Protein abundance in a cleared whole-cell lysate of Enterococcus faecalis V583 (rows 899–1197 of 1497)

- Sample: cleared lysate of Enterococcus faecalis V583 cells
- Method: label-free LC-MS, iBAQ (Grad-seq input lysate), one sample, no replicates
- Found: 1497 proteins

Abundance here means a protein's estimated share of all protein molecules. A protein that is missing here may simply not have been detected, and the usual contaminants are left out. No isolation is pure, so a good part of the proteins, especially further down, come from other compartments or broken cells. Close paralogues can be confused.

899. Glutamate racemase (murI): 43 ppm
900. DUF4950 domain-containing protein (EF_1420): 43 ppm
901. Transcriptional regulator, GntR family (EF_2273): 43 ppm
902. Secreted antigen, putative (EF_0394): 43 ppm
903. ABC transporter, ATP-binding protein (EF_3209): 43 ppm
904. D-alanyl-D-alanine carboxypeptidase (EF_3129): 42 ppm
905. Uncharacterized protein (EF_1947): 42 ppm
906. Hydrolase, haloacid dehalogenase-like family (EF_3067): 42 ppm
907. Replication-associated protein RepA (repA-1): 42 ppm
908. Conserved domain protein (EF_2697): 42 ppm
909. Carboxylesterase, putative (EF_2618): 42 ppm
910. DNA mismatch repair protein MutL (hexB): 42 ppm
911. Endoribonuclease L-PSP, putative (EF_0030): 42 ppm
912. Pantothenate kinase (coaA): 42 ppm
913. Amino acid ABC transporter, ATP-binding protein (EF_0892): 41 ppm
914. Glutamate 5-kinase (proB): 41 ppm
915. Glycosyl transferase, group 2 family protein (EF_2197): 41 ppm
916. ABC transporter, ATP-binding/permease protein (EF_0790): 41 ppm
917. Thioredoxin domain-containing protein (EF_0730): 41 ppm
918. PemI family protein (EF_A0072): 41 ppm
919. Hemolysin (EF_0700): 41 ppm
920. DUF871 domain-containing protein (EF_1535): 41 ppm
921. Lipoprotein, putative (EF_2512): 41 ppm
922. Transcriptional regulator, Cro/CI family (EF_2852): 40 ppm
923. Lipoprotein, putative (EF_2728): 40 ppm
924. GTPase HflX (hflX): 40 ppm
925. Serine aminopeptidase S33 domain-containing protein (EF_1536): 39 ppm
926. Single-stranded-DNA-specific exonuclease RecJ (recJ): 39 ppm
927. Putative gluconeogenesis factor (EF_0767): 39 ppm
928. NrdI protein (nrdI): 39 ppm
929. Glycosyl transferase, group 2 family protein (EF_2176): 39 ppm
930. MutT/nudix family protein (EF_1141): 39 ppm
931. DNA replication protein DnaD, putative (EF_1154): 39 ppm
932. DUF7916 domain-containing protein (EF_0769): 39 ppm
933. Probable transcriptional regulatory protein EF_0663 (EF_0663): 39 ppm
934. Cation efflux family protein (EF_0280): 39 ppm
935. YlbF family regulator (EF_2454): 38 ppm
936. ABC transporter, ATP-binding/permease protein (EF_2919): 38 ppm
937. Thiamin pyrophosphokinase family protein (EF_3117): 38 ppm
938. Ferredoxin--NADP reductase (EF_2899): 38 ppm
939. Lipoprotein signal peptidase (lspA): 38 ppm
940. Shikimate dehydrogenase (NADP(+)) (aroE): 38 ppm
941. Acetyltransferase, GNAT family (EF_2701): 37 ppm
942. Acetyltransferase, GNAT family (EF_0951): 37 ppm
943. Bacterial bifunctional deaminase-reductase C-terminal domain-containing protein (EF_0294): 37 ppm
944. Holliday junction branch migration complex subunit RuvA (ruvA): 37 ppm
945. Transcriptional regulator MraZ (mraZ): 37 ppm
946. Penicillin-binding protein 1B, putative (EF_1740): 37 ppm
947. Sucrose operon repressor ScrR (scrR-2): 37 ppm
948. Ribonuclease HII (rnhB): 37 ppm
949. Transcriptional repressor CopY (copY): 36 ppm
950. Glycosyl transferase, group 2 family protein (EF_2190): 36 ppm
951. LemA family protein (EF_0468): 36 ppm
952. Alpha-acetolactate decarboxylase (budA): 36 ppm
953. Carbamoyl phosphate synthase large chain (carB): 36 ppm
954. Conserved domain protein (EF_0122): 36 ppm
955. Transcriptional regulator, putative (EF_0251): 36 ppm
956. Bacterial transferase, putative (EF_2918): 35 ppm
957. Class I SAM-dependent rRNA methyltransferase (EF_1265): 35 ppm
958. Cellulose synthase (EF_0888): 35 ppm
959. Membrane protein, putative (EF_3176): 35 ppm
960. Endonuclease MutS2 (mutS2): 35 ppm
961. ABC-2 type transporter transmembrane domain-containing protein (EF_1409): 35 ppm
962. Glycosyl transferase, group 2 family protein (EF_2167): 35 ppm
963. Ribonuclease Z (rnz): 35 ppm
964. Transport ATP-binding protein CydD, putative (EF_2058): 35 ppm
965. ABC transporter, ATP-binding protein (EF_1575): 35 ppm
966. Single-stranded DNA-binding protein (ssb-5): 34 ppm
967. 2-C-methyl-D-erythritol 2,4-cyclodiphosphate synthase (ispF): 34 ppm
968. PbsX family transcriptional regulator (EF_1941): 34 ppm
969. Uncharacterized protein (EF_0672): 34 ppm
970. Cationic ABC transporter, ATP-binding protein (EF_0575): 34 ppm
971. UPF0173 metal-dependent hydrolase EF_1371 (EF_1371): 34 ppm
972. AB hydrolase-1 domain-containing protein (EF_2792): 34 ppm
973. WxL domain-containing protein (EF_3184): 34 ppm
974. Cell division protein DivIB (divIB): 33 ppm
975. D-aminoacyl-tRNA deacylase (dtd): 33 ppm
976. Uncharacterized protein (EF_0708): 33 ppm
977. Glycosyl transferase, group 2 family protein (EF_B0049): 33 ppm
978. RelA/SpoT domain-containing protein (EF_2671): 33 ppm
979. Probable nicotinate-nucleotide adenylyltransferase (nadD): 33 ppm
980. DUF4809 family protein (EF_0281): 32 ppm
981. Nucleoside triphosphate/diphosphate phosphatase (EF_0697): 32 ppm
982. Mevalonate kinase (mvk): 32 ppm
983. ABC transporter, ATP-binding/permease protein (EF_2920): 32 ppm
984. DNA repair protein RecN (recN): 32 ppm
985. Transcriptional regulator, GntR family (EF_3156): 32 ppm
986. Holo-[acyl-carrier-protein] synthase (acpS): 32 ppm
987. Carboxylase, putative (EF_3317): 32 ppm
988. Glycosyl hydrolase, family 1 (EF_1243): 32 ppm
989. Transcriptional regulator, Cro/CI family (EF_3221): 32 ppm
990. Exonuclease (EF_2736): 31 ppm
991. Uncharacterized protein (EF_1250): 31 ppm
992. Pheromone binding protein, putative (EF_0807): 31 ppm
993. Metal-sensitive transcriptional regulator (EF_2991): 31 ppm
994. Malate dehydrogenase, decarboxylating (EF_1206): 31 ppm
995. Citrate lyase, beta subunit (citE): 31 ppm
996. ABC transporter, ATP-binding protein (EF_2050): 31 ppm
997. Penicillin-binding protein C (pbpC): 31 ppm
998. Transcription termination factor Rho (rho): 31 ppm
999. DUF1510 family protein (EF_2695): 31 ppm
1000. dTTP/UTP pyrophosphatase (maf): 30 ppm
1001. Membrane protein, putative (EF_2169): 30 ppm
1002. Uncharacterized protein (EF_2483): 30 ppm
1003. Diaminopimelate decarboxylase (lysA): 30 ppm
1004. Metallo-beta-lactamase superfamily protein (EF_2432): 30 ppm
1005. Cardiolipin synthase (EF_0631): 30 ppm
1006. Conserved domain protein (EF_2864): 30 ppm
1007. Transcription regulator TrmB N-terminal domain-containing protein (EF_0618): 30 ppm
1008. DNA polymerase III PolC-type (polC): 29 ppm
1009. Sucrose operon repressor ScrR (scrR-1): 29 ppm
1010. NAD kinase (nadK): 29 ppm
1011. ErfK/YbiS/YcfS/YnhG family protein, putative (EF_2860): 29 ppm
1012. NifU family protein (EF_2391): 29 ppm
1013. Membrane protein NfeD2 N-terminal transmembrane domain-containing protein (EF_1322): 29 ppm
1014. Adhesion lipoprotein (EF_0055): 29 ppm
1015. Putative ABC transporter ATP-binding protein EF_2153 (EF_2153): 29 ppm
1016. Galactose-1-phosphate uridylyltransferase, putative (EF_2782): 28 ppm
1017. 2-amino-4-hydroxy-6-hydroxymethyldihydropteridine pyrophosphokinase (folK): 28 ppm
1018. Conserved domain protein (EF_0462): 28 ppm
1019. PDZ domain protein (EF_2450): 28 ppm
1020. Uncharacterized protein (EF_2260): 28 ppm
1021. Dps family protein (EF_0606): 28 ppm
1022. YitT family protein (EF_3091): 28 ppm
1023. Sugar-binding transcriptional regulator, LacI family (EF_2962): 28 ppm
1024. 2-succinylbenzoate--CoA ligase (menE): 27 ppm
1025. Uncharacterized protein (EF_1022): 27 ppm
1026. ABC transporter, permease protein (EF_2906): 27 ppm
1027. Glycosyl transferase, group 2 family protein (EF_2492): 27 ppm
1028. 2-succinyl-5-enolpyruvyl-6-hydroxy-3-cyclohexene-1-carboxylate synthase (menD): 27 ppm
1029. Energy-coupling factor transporter ATP-binding protein EcfA1 (ecfA1): 27 ppm
1030. Conserved domain protein (EF_1861): 27 ppm
1031. GmrSD restriction endonucleases N-terminal domain-containing protein (EF_B0059): 27 ppm
1032. Oxo-acid lyase (EF_0839): 26 ppm
1033. 4-diphosphocytidyl-2-C-methyl-D-erythritol kinase (ispE): 26 ppm
1034. Nuclease SbcCD subunit D (sbcD): 26 ppm
1035. RNA methyltransferase, TrmH family (EF_2400): 26 ppm
1036. Glycerol-3-phosphate cytidylyltransferase (gct): 26 ppm
1037. Transcriptional regulator, Cro/CI family (EF_1316): 26 ppm
1038. Catalase (katA): 26 ppm
1039. CBS domain protein (EF_1132): 26 ppm
1040. Phage protein (EF_1286): 26 ppm
1041. YlbF family regulator (EF_3168): 25 ppm
1042. Exodeoxyribonuclease 7 large subunit (xseA): 25 ppm
1043. Conserved domain protein (EF_1319): 25 ppm
1044. Glycosyl transferase, group 2 family protein (EF_2195): 25 ppm
1045. ABC transporter, permease protein (EF_2497): 25 ppm
1046. Probable protease eep (eep): 25 ppm
1047. Isoprenyl transferase (uppS): 24 ppm
1048. CvpA family protein (EF_1403): 24 ppm
1049. tRNA-dihydrouridine synthase (EF_0267): 24 ppm
1050. Phosphotyrosine protein phosphatase (EF_3058): 24 ppm
1051. Dephospho-CoA kinase (coaE): 24 ppm
1052. Transcriptional regulator, TetR family (EF_3059): 24 ppm
1053. Transcriptional regulator, Fur family (EF_2417): 24 ppm
1054. Nitroreductase family protein (EF_1181): 24 ppm
1055. ATP-dependent helicase/nuclease subunit A (addA): 24 ppm
1056. DUF961 domain-containing protein (EF_0132): 24 ppm
1057. Glycine betaine/carnitine/choline ABC transporter, permease protein (EF_0862): 24 ppm
1058. Oxidoreductase, putative (EF_1108): 24 ppm
1059. Beta-carotene 15,15'-monooxygenase (EF_2427): 24 ppm
1060. Uncharacterized protein (EF_1909): 23 ppm
1061. Copper transport protein CopZ (copZ): 23 ppm
1062. Phosphosugar-binding transcriptional regulator, RpiR family (EF_2434): 23 ppm
1063. Fibronectin/fibrinogen-binding protein, putative (EF_1249): 23 ppm
1064. Oxidoreductase, Gfo/Idh/MocA family (EF_2734): 23 ppm
1065. Hydrolase, haloacid dehalogenase-like family (EF_0369): 23 ppm
1066. Transcription-repair-coupling factor (mfd): 23 ppm
1067. Bacterial Pleckstrin homology domain-containing protein (EF_2205): 23 ppm
1068. ATP-dependent protease subunit HslV (hslV): 23 ppm
1069. Probable cell division protein WhiA (whiA): 23 ppm
1070. GTPase (EF_2643): 23 ppm
1071. Hydroxyethylthiazole kinase (thiM): 23 ppm
1072. UPF0178 protein EF_0842 (EF_0842): 22 ppm
1073. Ribosome biogenesis GTPase A (EF_1654): 22 ppm
1074. TPR domain transcriptional regulator, Cro/CI family (EF_1599): 22 ppm
1075. tRNA dimethylallyltransferase (miaA): 22 ppm
1076. Uncharacterized protein (EF_0652): 22 ppm
1077. Uncharacterized protein (EF_1487): 22 ppm
1078. Lipoprotein, YaeC family (EF_3198): 22 ppm
1079. Carbonic anhydrase, putative (EF_1711): 22 ppm
1080. QueT transporter family protein (EF_2659): 22 ppm
1081. Cytokinin riboside 5-monophosphate phosphoribohydrolase (EF_0245): 22 ppm
1082. Transporter, small conductance mechanosensitive ion channel MscS family protein (EF_1135): 21 ppm
1083. PTS system, IIBC components (EF_2213): 21 ppm
1084. Uncharacterized protein (EF_1105): 21 ppm
1085. Uncharacterized protein (EF_2349): 21 ppm
1086. Glycine betaine/carnitine/choline ABC transporter, permease protein (EF_0864): 21 ppm
1087. Uncharacterized protein (EF_0658): 21 ppm
1088. Ribosomal RNA large subunit methyltransferase A, putative (EF_2666): 21 ppm
1089. Glycosyl transferase, group 2 family protein (EF_2170): 21 ppm
1090. Rhodanese family protein (EF_2990): 21 ppm
1091. Sensor histidine kinase (EF_3290): 20 ppm
1092. Conserved domain protein (EF_1362): 20 ppm
1093. Conserved domain protein (EF_0599): 20 ppm
1094. Conserved domain protein (EF_2687): 20 ppm
1095. Endonuclease III (nth): 20 ppm
1096. Transcriptional regulator, IclR family (EF_0422): 20 ppm
1097. Conserved domain protein (EF_2042): 20 ppm
1098. Uncharacterized RNA methyltransferase EF_2706 (EF_2706): 20 ppm
1099. GTP cyclohydrolase 1 (folE): 20 ppm
1100. DNA helicase (EF_0933): 20 ppm
1101. DUF961 domain-containing protein (EF_0133): 20 ppm
1102. Transcriptional regulator, Cro/CI family (EF_1277): 20 ppm
1103. SPFH domain/Band 7 family protein (EF_1789): 20 ppm
1104. DltD protein (dltD): 20 ppm
1105. Lipoprotein, putative (EF_0501): 19 ppm
1106. Transcriptional regulator, MerR family (EF_0421): 19 ppm
1107. Citrate lyase acyl carrier protein (citD): 19 ppm
1108. PTS system, IIB component (EF_1017): 19 ppm
1109. ParB-like nuclease domain protein (EF_0607): 19 ppm
1110. DNA polymerase III, delta prime subunit (holB): 19 ppm
1111. Transport ATP-binding protein CydC, putative (EF_2059): 19 ppm
1112. DUF2188 domain-containing protein (EF_1794): 19 ppm
1113. Transcriptional regulator, ArsR family (EF_0110): 18 ppm
1114. CAAX protease (EF_2085): 18 ppm
1115. Hydrolase, haloacid dehalogenase-like family (EF_0405): 18 ppm
1116. ROK family protein (EF_1912): 18 ppm
1117. DinB-like domain-containing protein (EF_3021): 18 ppm
1118. Na+/H+ antiporter (nhaC-1): 18 ppm
1119. Nucleotide pyrophosphohydrolase (EF_0964): 18 ppm
1120. Zinc-binding transcriptional regulator, Cro/CI family (EF_3272): 17 ppm
1121. Transcriptional regulator, GntR family (EF_0301): 17 ppm
1122. ComE operon protein 2, putative (EF_2448): 17 ppm
1123. Teichoic acid biosynthesis protein, putative (EF_2493): 17 ppm
1124. ABC transporter, ATP-binding protein (EF_0688): 17 ppm
1125. Transcriptional regulator, PadR family (EF_1297): 17 ppm
1126. Transcriptional regulator, TetR family (EF_2066): 17 ppm
1127. Transcriptional regulator CtsR (ctsR): 17 ppm
1128. UPF0122 protein EF_1701 (EF_1701): 17 ppm
1129. Transcriptional regulator, Cro/CI family (EF_0869): 17 ppm
1130. tRNA(Ile)-lysidine synthase (tilS): 16 ppm
1131. Aspartokinase (EF_0368): 16 ppm
1132. 5-formyltetrahydrofolate cyclo-ligase (EF_2791): 16 ppm
1133. CBS domain protein (EF_1724): 16 ppm
1134. Nitroreductase family protein, putative (EF_0655): 16 ppm
1135. Uncharacterized protein (EF_0128): 16 ppm
1136. Protease synthase and sporulation negative regulatory protein pai 1 (EF_3001): 16 ppm
1137. Guanylate kinase (gmk-1): 16 ppm
1138. DUF72 domain-containing protein (EF_0366): 16 ppm
1139. DUF47 domain-containing protein (EF_2441): 16 ppm
1140. Mga helix-turn-helix domain-containing protein (EF_0091): 16 ppm
1141. Site-specific recombinase, resolvase family (EF_B0058): 16 ppm
1142. ABC transporter permease (EF_0943): 16 ppm
1143. Putative hydrolase EbsB (ebsB): 16 ppm
1144. DNA-binding response regulator (EF_0372): 16 ppm
1145. Nucleoid-associated protein (EF_2212): 15 ppm
1146. DUF2140 family protein (EF_1682): 15 ppm
1147. Cysteine desulfurase (EF_2392): 15 ppm
1148. Regulatory protein VanRB (vanRB): 15 ppm
1149. Uncharacterized protein (EF_3055): 15 ppm
1150. YkgG family protein (EF_1110): 15 ppm
1151. CCA-adding enzyme (cca): 15 ppm
1152. Penicillin-binding protein 2A (EF_0680): 15 ppm
1153. Fructose-1,6-bisphosphatase class 3 (fbp): 15 ppm
1154. AI-2E family transporter (EF_0396): 15 ppm
1155. Helicase, putative (EF_3217): 15 ppm
1156. MutT/nudix family protein (EF_1587): 15 ppm
1157. N-acetylmuramoyl-L-alanine amidase, family 4 (EF_2367): 15 ppm
1158. Galactokinase (galK): 14 ppm
1159. HD domain protein (EF_2413): 14 ppm
1160. CYTH domain-containing protein (EF_2672): 14 ppm
1161. Cell division protein, FtsW/RodA/SpoVE family (EF_2502): 14 ppm
1162. DNA polymerase III subunit delta (EF_2446): 14 ppm
1163. Cysteine synthase B, putative (EF_0289): 14 ppm
1164. Snf2 family protein (EF_2688): 14 ppm
1165. DNA-binding protein (EF_3239): 14 ppm
1166. Ribosomal RNA large subunit methyltransferase H (rlmH): 14 ppm
1167. Glycosyl hydrolase, family 1 (EF_1606): 14 ppm
1168. DUF1508 domain-containing protein (EF_2036): 14 ppm
1169. ABC transporter, substrate-binding protein (EF_2221): 14 ppm
1170. Sensor histidine kinase (EF_1051): 14 ppm
1171. Pyruvate-flavodoxin oxidoreductase (EF_2158): 14 ppm
1172. AI-2E family transporter (EF_0699): 14 ppm
1173. Uncharacterized protein (EF_3177): 14 ppm
1174. Uncharacterized protein (EF_0963): 13 ppm
1175. Sigma-54 interaction domain protein (EF_0018): 13 ppm
1176. Putative Cys-tRNA(Pro)/Cys-tRNA(Cys) deacylase EbsC (EF_1730): 13 ppm
1177. Iron-sulfur cluster binding protein (EF_1109): 13 ppm
1178. Transcriptional regulator, LysR family (EF_1710): 13 ppm
1179. Uncharacterized protein (EF_1980): 13 ppm
1180. NAD(+) hydrolase TcpF (tcpF): 13 ppm
1181. Epoxyqueuosine reductase (queG): 13 ppm
1182. Major capsid protein, putative (EF_0339): 13 ppm
1183. Cation-transporting ATPase, E1-E2 family (EF_0871): 13 ppm
1184. DNA primase (dnaG): 13 ppm
1185. Beta-lactamase-related domain-containing protein (EF_2590): 13 ppm
1186. Serine acetyltransferase (cysE): 13 ppm
1187. OsmC/Ohr family protein (EF_3201): 13 ppm
1188. Cell division protein, FtsW/RodA/SpoVE family (EF_2457): 13 ppm
1189. ABC transporter, ATP-binding protein (EF_2752): 13 ppm
1190. Tetratricopeptide repeat protein (EF_2148): 12 ppm
1191. Transcriptional regulator, MerR family (EF_0966): 12 ppm
1192. Transcriptional regulator, Cro/CI family (EF_0524): 12 ppm
1193. PucR family transcriptional regulator (EF_2995): 12 ppm
1194. Pheromone binding protein (EF_3081): 12 ppm
1195. DNA-directed DNA polymerase (dnaE): 12 ppm
1196. Dihydropteroate synthase (folP): 12 ppm
1197. Heat-inducible transcription repressor HrcA (hrcA): 12 ppm